EGM_05163 Aspartate--tRNA ligase, cytoplasmic in Macaca fascicularis

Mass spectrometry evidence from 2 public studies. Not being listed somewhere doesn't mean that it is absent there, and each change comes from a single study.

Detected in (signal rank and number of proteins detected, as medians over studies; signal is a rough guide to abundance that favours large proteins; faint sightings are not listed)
spinal cord — #640 of 5200 (1 study)
cerebral cortex — #820 of 5300 (1 study)
liver — #790 of 4300 (1 study)